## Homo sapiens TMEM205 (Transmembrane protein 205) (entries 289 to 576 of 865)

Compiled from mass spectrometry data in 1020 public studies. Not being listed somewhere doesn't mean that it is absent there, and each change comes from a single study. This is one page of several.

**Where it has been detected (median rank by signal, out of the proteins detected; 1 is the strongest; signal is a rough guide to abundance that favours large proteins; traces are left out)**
* DLD-1 cells [rank 2100 of 6600 (5 studies, 1400 to 3600)]
* SNU-387 cells [rank 2100 of 6300 (2 studies, 1300 to 2900)]
* placental villi (Homo sapiens with Zika virus) [rank 1500 of 3200 (1 study)]
* mitral valve [rank 1400 of 3000 (1 study)]
* HEK293 cells [rank 2100 of 6600 (37 studies, middle half 1500 to 2800)]
* colon [rank 1700 of 4400 (5 studies, 1300 to 2100)]
* iPSC-derived neurons [rank 2200 of 6900 (5 studies, 450 to 3800)]
* DU145 cells [rank 2100 of 6200 (2 studies, 1900 to 2300)]
* cardiac organoids [rank 1900 of 5200 (2 studies, 1200 to 2700)]
* kidney [rank 1600 of 3600 (6 studies, 740 to 2000)]
* skin mast cells [rank 1400 of 2900 (1 study)]
* honeycomb cyst airway [rank 1600 of 3500 (1 study)]
* UPMD2 cells [rank 1500 of 3200 (1 study)]
* HMEC-1 cells [rank 1500 of 3300 (1 study)]
* dermal lymphatic endothelial cells [rank 1800 of 4600 (1 study)]
* CD8+ T cell clones [rank 1400 of 2800 (1 study)]
* HSC-6 cells [rank 1500 of 3200 (1 study)]
* HPAF-II cells [rank 1400 of 2700 (3 studies, 800 to 1400)]
* OE19 cells [rank 1500 of 3200 (1 study)]
* induced pluripotent stem cells [rank 2400 of 7800 (15 studies, middle half 1400 to 2800)]
* liver sinusoidal endothelial cells [rank 2200 of 6800 (1 study)]
* left ventricle [rank 1900 of 5000 (5 studies, 1300 to 2500)]
* microglia [rank 2300 of 7200 (1 study)]
* KMS-34 cells [rank 1800 of 4700 (1 study)]
* skull [rank 1800 of 4200 (2 studies, 1600 to 1900)]
* small airway [rank 1400 of 2600 (1 study)]
* mammary xenograft tumor (Homo sapiens with Mus musculus) [rank 2400 of 8100 (1 study)]
* Panc-1 cells [rank 2200 of 6600 (5 studies, 1600 to 2500)]
* ACH-3P cells [rank 1400 of 2600 (1 study)]
* SU.86.86 cells [rank 2400 of 7900 (1 study)]
* pancreatic stroma [rank 2000 of 5300 (1 study)]
* colon submucosa/wall [rank 1500 of 3000 (1 study)]
* thoracic aorta [rank 2300 of 6800 (1 study)]
* Jurkat cells [rank 2200 of 6500 (12 studies, middle half 1800 to 3100)]
* LS180 cells [rank 2900 of 11000 (1 study)]
* iPSC-derived myoblasts [rank 2100 of 5700 (1 study)]
* HEK293T cells [rank 2100 of 6000 (26 studies, middle half 1600 to 2700)]
* OE33 cells [rank 1900 of 4600 (2 studies, 790 to 2900)]
* brain [rank 1900 of 4900 (4 studies, 780 to 2900)]
* HUVEC [rank 2200 of 6300 (6 studies, 1200 to 2900)]
* ChiPS4 cells [rank 1700 of 3900 (1 study)]
* Mono-Mac-6 cells [rank 2100 of 6000 (1 study)]
* HT-29 cells [rank 2500 of 8300 (4 studies, 620 to 3600)]
* MM1 cells [rank 2100 of 5600 (4 studies, 1200 to 3500)]
* articular chondrocytes [rank 2400 of 7200 (1 study)]
* glioblastoma stem cells [rank 1500 of 2900 (2 studies, 850 to 2200)]
* SK-HEP-1 cells [rank 1700 of 3600 (1 study)]
* paraganglioma [rank 1600 of 3500 (1 study)]
* MM6 cells [rank 2200 of 5900 (1 study)]
* induced neurons [rank 2400 of 7600 (3 studies, 2100 to 4600)]
* KM12 cells [rank 2300 of 6700 (1 study)]
* double-positive cells [rank 2100 of 5800 (1 study)]
* EOL-1 cells [rank 2200 of 5900 (1 study)]
* infrarenal aorta [rank 1400 of 2300 (1 study)]
* KGN cells [rank 1800 of 4100 (3 studies, 1600 to 2000)]
* IGROV1 cells [rank 2000 of 5200 (1 study)]
* proximal tubular epithelial cells [rank 2300 of 6400 (1 study)]
* MIA PaCa-2 cells [rank 2200 of 6100 (9 studies, middle half 1600 to 2700)]
* left atrial appendage [rank 1300 of 2200 (1 study)]
* T cells [rank 1800 of 4200 (6 studies, 600 to 2500)]
* IMR-32 cells [rank 1600 of 3200 (1 study)]
* naive B cells [rank 1700 of 3300 (2 studies, 1100 to 2200)]
* organotypic epidermis [rank 2400 of 6700 (1 study)]
* bone marrow plasma cells [rank 2000 of 4900 (2 studies, 190 to 3900)]
* A375 cells [rank 2300 of 6000 (10 studies, middle half 1600 to 3500)]
* bronchial epithelial cells (Homo sapiens with Severe acute respiratory syndrome-related coronavirus) [rank 2100 of 5400 (1 study)]
* VCaP cells [rank 2300 of 6300 (2 studies, 860 to 3700)]
* cerebral organoids [rank 2400 of 6800 (5 studies, 1600 to 2900)]
* occipital artery [rank 1900 of 4200 (1 study)]
* NIH:OVCAR-3 cells [rank 2000 of 4900 (1 study)]
* RD cells [rank 2600 of 7700 (2 studies, 2000 to 3100)]
* EA.hy926 cells [rank 2600 of 7900 (2 studies, 2500 to 2600)]
* brain microvascular endothelial cells [rank 2000 of 4900 (5 studies, 1700 to 2600)]
* 2102Ep cells [rank 1700 of 3200 (1 study)]
* intestinal epithelial cell monolayers [rank 2200 of 5500 (1 study)]
* HBEC3-KT cells [rank 2000 of 4600 (1 study)]
* iPSC-derived podocytes [rank 1700 of 3400 (1 study)]
* CD8+ T cells [rank 1600 of 2900 (1 study)]
* umbilical vein endothelial cells [rank 2300 of 5900 (3 studies, 2000 to 3800)]
* A673 cells [rank 2300 of 5900 (2 studies, 2000 to 2600)]
* dermal fibroblasts [rank 2200 of 5700 (9 studies, middle half 1800 to 2700)]
* oocytes [rank 1300 of 1900 (1 study)]
* tumor pericytes [rank 2200 of 5600 (1 study)]
* B-ALL cells [rank 1300 of 1800 (1 study)]
* differentiated neurons [rank 1700 of 3200 (1 study)]
* Hs 766T cells [rank 1600 of 2700 (1 study)]
* UT-7 cells [rank 2300 of 5900 (1 study)]
* B cells [rank 1300 of 2000 (1 study)]
* neurons [rank 2300 of 5800 (1 study)]
* MDA-MB-468 cells [rank 2200 of 5400 (4 studies, 670 to 3600)]
* HepG2 cells [rank 2400 of 6200 (19 studies, middle half 2000 to 2900)]
* HaCaT cells [rank 2400 of 6200 (4 studies, 1100 to 3300)]
* ovarian carcinoma [rank 2000 of 4400 (1 study)]
* cholangiocytes [rank 2600 of 7500 (1 study)]
* ascending colon [rank 1400 of 2300 (1 study)]
* sonicate fluid [rank 1600 of 2700 (1 study)]
* Ramos cells [rank 2500 of 6700 (2 studies, 1300 to 3700)]
* coronary artery smooth muscle cells [rank 1800 of 3600 (2 studies, 1200 to 2400)]
* pancreatic tumor [rank 2700 of 7600 (3 studies, 1700 to 4400)]
* epidermal keratinocytes [rank 1800 of 3400 (2 studies, 1300 to 2300)]
* MDA-MB-231 cells [rank 2300 of 5400 (16 studies, middle half 1600 to 3200)]
* PEER cells [rank 1800 of 3400 (1 study)]
* RERF-LC-KJ cells [rank 1800 of 3300 (1 study)]
* SNU-C5 cells (Homo sapiens with Escherichia coli) [rank 3000 of 9100 (1 study)]
* diffuse intrinsic pontine glioma cells [rank 1600 of 2600 (1 study)]
* Huh7 cells [rank 2700 of 7400 (9 studies, middle half 1000 to 3900)]
* pericytes [rank 2500 of 6500 (1 study)]
* chronic lymphocytic leukemia cells [rank 1900 of 3800 (3 studies, 1800 to 2400)]
* 92-1 cells [rank 1700 of 2900 (1 study)]
* SUIT-2 cells [rank 1600 of 2500 (1 study)]
* embryonic stem cells [rank 2600 of 7100 (6 studies, 740 to 4400)]
* temporal cortex [rank 2200 of 4800 (2 studies, 2100 to 2200)]
* T-REx-293 cells [rank 2600 of 7100 (2 studies, 2400 to 2900)]
* esophageal epithelium [rank 1600 of 2500 (1 study)]
* THP-1 cells [rank 2300 of 5400 (10 studies, middle half 1800 to 3100)]
* SW1463 cells [rank 2900 of 8600 (1 study)]
* SW480 cells [rank 2600 of 6700 (6 studies, 1400 to 3300)]
* naive pluripotent stem cells [rank 2100 of 4300 (1 study)]
* SK-BR-3 cells [rank 1800 of 3200 (1 study)]
* pancreatic neuroendocrine neoplasm [rank 2700 of 7000 (1 study)]
* A549 cells (Homo sapiens with Severe acute respiratory syndrome coronavirus 2) [rank 2100 of 4100 (4 studies, 800 to 3200)]
* bronchial epithelial cells (Homo sapiens with Severe acute respiratory syndrome coronavirus 2) [rank 2400 of 5400 (1 study)]
* NCI-H1650 cells [rank 1900 of 3300 (1 study)]
* Ewing sarcoma cells [rank 2800 of 7300 (1 study)]
* acute myeloid leukemia cells [rank 2100 of 4300 (1 study)]
* T47D cells [rank 2000 of 3800 (5 studies, 780 to 3700)]
* NCI-H929 cells [rank 3000 of 8500 (1 study)]
* ERα-CALUX cells [rank 2200 of 4700 (1 study)]
* SD-1 cells [rank 2400 of 5700 (1 study)]
* AC16 cells [rank 2600 of 6500 (2 studies, 2400 to 2800)]
* MCF7 and T47D cells [rank 2800 of 7400 (1 study)]
* K562 cells [rank 2600 of 6200 (11 studies, middle half 2000 to 4000)]
* SKOV3-IP1 cells [rank 2600 of 6300 (1 study)]
* A1847 cells [rank 2200 of 4400 (1 study)]
* HSMM-C3 cells [rank 2100 of 4100 (1 study)]
* keratinocytes [rank 2000 of 3900 (4 studies, 1500 to 2400)]
* skin [rank 1900 of 3400 (7 studies, 1300 to 3100)]
* endothelial cells [rank 1700 of 2700 (2 studies, 380 to 3000)]
* alveolar type 2 epithelial cells [rank 1700 of 2600 (1 study)]
* 1321N1 cells [rank 3400 of 11000 (1 study)]
* UPMM3 cells [rank 1900 of 3200 (1 study)]
* SK-MEL-147 cells [rank 3000 of 8000 (1 study)]
* A549-ACE2 cells (Homo sapiens with Severe acute respiratory syndrome coronavirus 2) [rank 2500 of 5700 (3 studies, 560 to 2900)]
* stem cell-derived cardiomyocyte aggregates [rank 2100 of 4000 (1 study)]
* MelJuso cells [rank 2000 of 3400 (1 study)]
* SNU-C5 cells [rank 3000 of 8000 (1 study)]
* HFF-1 cells (Homo sapiens with Monkeypox virus) [rank 1800 of 3000 (1 study)]
* ARPE-19 cells [rank 2700 of 6600 (2 studies, 1300 to 4200)]
* cortical organoids [rank 2400 of 4900 (4 studies, 2100 to 2700)]
* Expi293F cells [rank 2000 of 3400 (1 study)]
* SeAx cells [rank 2000 of 3500 (1 study)]
* trophectoderm stem cells [rank 1900 of 3000 (1 study)]
* A2780 cells [rank 2700 of 6300 (2 studies, 2700 to 2800)]
* frontal cortex [rank 2500 of 5500 (2 studies, 1300 to 3800)]
* iPSC-derived retinal pigment epithelium [rank 3000 of 7600 (1 study)]
* WaGa cells (Homo sapiens with Merkel cell polyomavirus) [rank 2200 of 4200 (1 study)]
* brainstem organoids [rank 1900 of 3000 (1 study)]
* medulloblastoma tumor [rank 3100 of 8300 (1 study)]
* RCC4 cells [rank 2700 of 6300 (1 study)]
* WI-38 cells [rank 1700 of 2500 (1 study)]
* RKO cells [rank 2600 of 5900 (5 studies, 2200 to 3600)]
* neuroepithelial stem cells [rank 2000 of 3200 (1 study)]
* PL-21 cells [rank 2600 of 5700 (1 study)]
* pluripotent stem cells [rank 2600 of 5600 (1 study)]
* LUHMES cells [rank 2400 of 4700 (2 studies, 2200 to 2600)]
* naive T cells [rank 2500 of 5400 (1 study)]
* HFF-1 cells (Homo sapiens with Human betaherpesvirus 5) [rank 2500 of 5100 (1 study)]
* esophagus [rank 2200 of 3900 (2 studies, 1000 to 3300)]
* pericytes (Homo sapiens with Human immunodeficiency virus 1 with Severe acute respiratory syndrome coronavirus 2) [rank 2800 of 6500 (1 study)]
* pancreatic duct-like organoids [rank 2500 of 5200 (2 studies, 1700 to 3400)]
* A549-ACE2 cells [rank 2600 of 5700 (3 studies, 600 to 2900)]
* AGS cells [rank 2600 of 5300 (3 studies, 1500 to 2900)]
* pericytes (Homo sapiens with Severe acute respiratory syndrome coronavirus 2) [rank 2800 of 6500 (1 study)]
* cerebral cortex [rank 2600 of 5500 (4 studies, 1200 to 3800)]
* U251 cells [rank 2900 of 6600 (2 studies, 2400 to 3400)]
* hippocampal graft (Homo sapiens with Mus musculus) [rank 3100 of 7600 (1 study)]
* internal thoracic artery endothelial cells [rank 1900 of 3000 (1 study)]
* HCT-15 cells [rank 2700 of 5900 (2 studies, 1000 to 4400)]
* SUM159PT cells [rank 2800 of 6000 (4 studies, 840 to 4000)]
* mesenchymal stem cells [rank 2100 of 3300 (3 studies, 1100 to 4600)]
* MRC-5 cells [rank 2800 of 5900 (1 study)]
* cardiac microtissue [rank 2100 of 3300 (1 study)]
* LM3 cells [rank 2600 of 5300 (1 study)]
* NB4 cells [rank 2500 of 4900 (2 studies, 1800 to 3300)]
* Caco-2 cells [rank 2400 of 4500 (5 studies, 840 to 3800)]
* spleen [rank 2100 of 3200 (1 study)]
* right atrium [rank 2600 of 5200 (2 studies, 2600 to 2700)]
* SaOS-2 cells [rank 2700 of 5400 (2 studies, 1900 to 3500)]
* KM12SM cells [rank 3000 of 6700 (1 study)]
* Capan-2 cells [rank 2600 of 4900 (1 study)]
* brown adipocytes [rank 2000 of 3100 (1 study)]
* low-grade serous ovarian carcinoma cell lines [rank 2700 of 5500 (1 study)]
* ECRF24 cells [rank 2100 of 3300 (1 study)]
* CD34+ bone marrow cells [rank 2400 of 4100 (1 study)]
* pluripotent stem cell-derived neurons [rank 2400 of 4100 (1 study)]
* SK-MEL-28 cells [rank 3900 of 11000 (1 study)]
* left atrium [rank 2700 of 5300 (1 study)]
* SH-SY5Y cells [rank 3200 of 7500 (9 studies, middle half 2300 to 3500)]
* OPM-2 cells [rank 3400 of 8100 (1 study)]
* GP2d cells [rank 3100 of 6700 (1 study)]
* OVCAR-8 cells [rank 3000 of 6300 (2 studies, 1500 to 4500)]
* MRC-5 cells (Homo sapiens with Simian adenovirus Y25 with Severe acute respiratory syndrome coronavirus 2) [rank 2900 of 5900 (1 study)]
* lentoid bodies [rank 3500 of 8700 (1 study)]
* Ewing sarcoma xenograft tumors (Homo sapiens with Mus musculus) [rank 2800 of 5600 (1 study)]
* BT-549 cells [rank 2700 of 5200 (2 studies, 1600 to 3800)]
* A549 cells (Homo sapiens with Human adenovirus C serotype 5) [rank 2800 of 5600 (1 study)]
* DKFZ-BT40 cells [rank 2800 of 5600 (1 study)]
* HCT116 cells [rank 2900 of 6000 (19 studies, middle half 2100 to 3300)]
* LS174T cells [rank 2900 of 6000 (1 study)]
* synovial membrane [rank 3200 of 7000 (1 study)]
* premotor cortex [rank 2300 of 3700 (1 study)]
* HFF-1 cells [rank 2800 of 5400 (3 studies, 1200 to 3300)]
* astrocytes [rank 2900 of 5600 (1 study)]
* iPSC-derived microglia [rank 2700 of 5000 (2 studies, 1300 to 4200)]
* melanoma [rank 3300 of 7300 (3 studies, 1100 to 4200)]
* JSQ-3 cells [rank 2200 of 3300 (1 study)]
* iPSC-derived neural cells [rank 3500 of 8300 (1 study)]
* C-28/I2 cells [rank 2400 of 3800 (1 study)]
* H226 cells [rank 2200 of 3100 (1 study)]
* neuroblastoma cells [rank 2400 of 3800 (1 study)]
* neural progenitor cells [rank 3100 of 6500 (2 studies, 2500 to 3700)]
* BT-20 cells [rank 3000 of 6000 (2 studies, 1400 to 4700)]
* PLB-985 cells [rank 3000 of 5900 (1 study)]
* foreskin fibroblasts [rank 3000 of 6000 (2 studies, 1900 to 4200)]
* prefrontal cortex [rank 3700 of 8500 (1 study)]
* astrocytes (Homo sapiens with Human immunodeficiency virus 1 with Severe acute respiratory syndrome coronavirus 2) [rank 3000 of 5600 (1 study)]
* memory T cells [rank 2900 of 5500 (1 study)]
* D283 Med cells [rank 3900 of 9600 (1 study)]
* iPSC-derived astrocytes (Homo sapiens with JC polyomavirus) [rank 3500 of 7600 (1 study)]
* Caco-2 cells (Homo sapiens with Severe acute respiratory syndrome coronavirus 2) [rank 2900 of 5200 (3 studies, 2400 to 4100)]
* parietal cortex [rank 2400 of 3700 (1 study)]
* induced regulatory T cells [rank 2400 of 3500 (1 study)]
* testis [rank 3100 of 5700 (1 study)]
* medulloblastoma [rank 3500 of 7700 (2 studies, 3000 to 4000)]
* astrocytes (Homo sapiens with Severe acute respiratory syndrome coronavirus 2) [rank 3000 of 5600 (1 study)]
* CD4+ T cells [rank 3600 of 7700 (2 studies, 2000 to 5100)]
* bone marrow mesenchymal stromal cells [rank 2800 of 4800 (2 studies, 2000 to 3600)]
* KG-1a cells [rank 3100 of 6000 (1 study)]
* urothelial tumor cells [rank 2500 of 3700 (1 study)]
* choroid plexus organoids [rank 3200 of 6300 (1 study)]
* BLM cells [rank 3600 of 7700 (1 study)]
* NB1 cells [rank 3800 of 8300 (2 studies, 3000 to 4500)]
* OCI-AML2 cells [rank 3000 of 5200 (2 studies)]
* SKM-1 cells [rank 3200 of 6000 (1 study)]
* EGI-1 cells [rank 3200 of 5800 (1 study)]
* kidney tubulointerstitium [rank 3500 of 6800 (1 study)]
* 451Lu cells [rank 2600 of 4000 (1 study)]
* LP-1 cells [rank 3800 of 8100 (1 study)]
* OCI-AML3 cells [rank 3000 of 5100 (2 studies, 2800 to 3200)]
* 293T cells [rank 3700 of 7600 (1 study)]
* telencephalic organoids [rank 3300 of 5900 (1 study)]
* WM239A cells [rank 3600 of 7200 (1 study)]
* A549-hACE2 cells [rank 3500 of 6700 (1 study)]
* peripheral blood mononuclear cells [rank 3000 of 5200 (3 studies, 1200 to 3200)]
* SNU-423 cells [rank 3500 of 6600 (1 study)]
* U937 cells [rank 3300 of 5800 (5 studies, 2600 to 4100)]
* A549-hACE2 cells (Homo sapiens with Severe acute respiratory syndrome coronavirus 2) [rank 3500 of 6700 (1 study)]
* rectal cancer [rank 2700 of 4000 (1 study)]
* iPSC-derived cardioids [rank 2900 of 4600 (1 study)]
* iPS cells [rank 2800 of 4300 (3 studies, 2200 to 3100)]
* KG-1 cells [rank 3400 of 6000 (1 study)]
* T2 cells [rank 3000 of 4700 (1 study)]
* Hep3B2.1-7 cells [rank 3500 of 6600 (1 study)]
* SIG-M5 cells [rank 3300 of 5800 (1 study)]
* fibroblasts [rank 3000 of 4700 (3 studies, 1700 to 3800)]
* GAMG cells [rank 3700 of 7000 (2 studies, 3000 to 4400)]
* Huh7 cells (Homo sapiens with Severe acute respiratory syndrome coronavirus 2) [rank 3400 of 5900 (2 studies, 2800 to 4000)]
* valve interstitial cells [rank 3800 of 7600 (1 study)]
* kidney tubules [rank 3100 of 5000 (1 study)]
* HUVEC-CS cells [rank 3400 of 5900 (1 study)]
* Burkitt lymphoma tumor [rank 3100 of 4900 (1 study)]
* A549 cells (Homo sapiens with Simian adenovirus Y25 with Severe acute respiratory syndrome coronavirus 2) [rank 3600 of 6400 (1 study)]
* 293T cells (Homo sapiens with Severe acute respiratory syndrome coronavirus 2) [rank 3900 of 7600 (1 study)]
* PNT1A cells [rank 3200 of 5300 (1 study)]
* iPSC-derived neuronal cells [rank 3900 of 7600 (1 study)]
* TEX cells [rank 3700 of 6800 (1 study)]
* HAP1 cells [rank 3800 of 7100 (9 studies, middle half 3400 to 4000)]
* N/TERT-1 keratinocytes [rank 3800 of 6900 (1 study)]
* A375R cells [rank 3400 of 5600 (1 study)]
* KM12C cells [rank 3700 of 6800 (1 study)]
* LS1034 cells [rank 4000 of 7900 (1 study)]
* MOLT-4 cells [rank 3600 of 6100 (1 study)]
* hTERT RPE-1 cells [rank 4100 of 7800 (2 studies, 3400 to 4900)]
* HPNE cells [rank 3300 of 4900 (1 study)]
* gingival fibroblasts (Homo sapiens with Human alphaherpesvirus 1) [rank 3400 of 5200 (1 study)]
* NT2-D1 cells [rank 3300 of 4800 (1 study)]
* Huh7 cells (Homo sapiens with SARS coronavirus) [rank 3800 of 6500 (1 study)]
* T24 cells [rank 3600 of 5700 (3 studies, 1700 to 3800)]